**Papss1 (Bifunctional 3'-phosphoadenosine 5'-phosphosulfate synthase 1) in Rattus norvegicus**

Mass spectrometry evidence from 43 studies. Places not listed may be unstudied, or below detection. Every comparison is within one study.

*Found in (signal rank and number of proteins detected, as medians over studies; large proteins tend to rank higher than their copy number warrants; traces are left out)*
- RCS cells: rank 210 of 3400 (1 study)
- oligodendrocyte precursor cells: rank 550 of 3400 (1 study)
- heart primordium: rank 970 of 7200 (1 study)
- INS-1 cells: rank 910 of 5000 (1 study)
- primitive heart tube: rank 1100 of 7100 (1 study)
- submandibular gland: rank 960 of 4700 (1 study)
- NR8383 cells: rank 1100 of 6000 (1 study)
- astrocytes: rank 1000 of 3700 (1 study)
- INS-1E cells: rank 1800 of 10000 (1 study)
- kidney: rank 1700 of 7300 (3 studies, 1600 to 2400)
- trigeminal ganglion: rank 1500 of 4800 (1 study)
- cultured neuronal cells: rank 1800 of 6300 (1 study)
- Sertoli cells: rank 1600 of 4400 (1 study)
- R28 cells: rank 1600 of 4200 (1 study)
- ovary: rank 1300 of 2400 (1 study)
- cardiac fibroblasts: rank 1400 of 2800 (1 study)
- lung: rank 2400 of 7600 (2 studies, 1700 to 3100)
- thymus: rank 1700 of 3800 (1 study)
- neurointermediate lobe of pituitary: rank 2700 of 7400 (2 studies, 2200 to 3200)
- cortical neurons: rank 2500 of 4700 (1 study)
- cerebellar white matter: rank 2600 of 4900 (1 study)
- medial amygdala: rank 2600 of 4500 (1 study)
- PC12 cells: rank 2400 of 3700 (2 studies, 2300 to 2500)
- brain: rank 3000 of 6100 (2 studies, 2500 to 3600)
- glomerulus: rank 3100 of 6200 (1 study)
- cardiomyocytes: rank 2600 of 4200 (2 studies, 1600 to 3600)
- liver: rank 2900 of 5200 (2 studies, 1300 to 4400)
- kidney tubules: rank 3100 of 5900 (1 study)
- bone marrow mesenchymal stromal cells: rank 3400 of 7300 (1 study)
- cerebellum molecular layer: rank 2900 of 5100 (1 study)
- hippocampus: rank 3200 of 5600 (5 studies, 2100 to 4300)
- frontal cortex: rank 3300 of 5800 (2 studies, 2900 to 3800)
- spinal cord: rank 3600 of 6700 (2 studies, 3500 to 3700)
- heart: rank 4000 of 6500 (2 studies, 3600 to 4500)

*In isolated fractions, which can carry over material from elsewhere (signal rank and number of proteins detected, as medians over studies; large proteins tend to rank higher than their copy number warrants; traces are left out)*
- INS-1E cells, cytoplasm: rank 960 of 6800 (1 study)

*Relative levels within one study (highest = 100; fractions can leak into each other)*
- fractions of INS-1E cells: cytoplasm 100, whole 39, nucleus 2, membranes 2

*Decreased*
- 7-day myotubes vs undifferentiated myoblasts — membrane-enriched fraction of rat L6 myoblast cell line differentiated into myotubes — 1.6-fold (n=3)

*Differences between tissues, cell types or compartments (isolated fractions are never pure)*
- defect callus with scaffold vs contralateral bone, diabetic rats, 21 days — femoral bone tissue of rats — 1.6-fold lower (n=4)
- cytoplasm vs total lysate — Rattus norvegicus INS-1E cells — 2-fold higher (n=3)
- membrane fraction vs total lysate — Rattus norvegicus INS-1E cells — 28-fold lower (n=3)
- nucleus vs total lysate — Rattus norvegicus INS-1E cells — 19-fold lower (n=3)
- lung vs kidney — Rattus norvegicus — 1.7-fold lower (n=4)
- testis vs kidney — Rattus norvegicus — 3.2-fold lower (n=4)